**rplL 50S ribosomal protein L7/L12, Vibrio parahaemolyticus**

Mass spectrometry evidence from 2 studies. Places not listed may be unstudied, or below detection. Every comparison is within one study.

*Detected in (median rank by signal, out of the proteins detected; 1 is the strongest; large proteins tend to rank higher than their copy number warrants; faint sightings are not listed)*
• biofilm; no. 54 of 1600 (1 study)
• cultured cells; no. 81 of 2200 (1 study)

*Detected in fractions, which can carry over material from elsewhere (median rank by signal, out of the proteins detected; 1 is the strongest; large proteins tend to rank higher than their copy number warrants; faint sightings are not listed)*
• cultured cells, culture medium; no. 100 of 790 (1 study)